Streptomyces coelicolor SCO4610 Integral membrane protein

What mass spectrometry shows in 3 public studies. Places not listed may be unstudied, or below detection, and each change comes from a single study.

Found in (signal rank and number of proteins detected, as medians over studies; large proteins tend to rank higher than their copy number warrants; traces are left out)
  cultured cells — rank 1000 of 1900 (2 studies, 980 to 1100)

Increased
  strain 8H1B vs wild type [Streptomyces coelicolor colonies grown on SFM agar]: 1.9-fold (n=3)
  strain 9H1B vs wild type [Streptomyces coelicolor colonies grown on SFM agar]: 1.9-fold (n=3)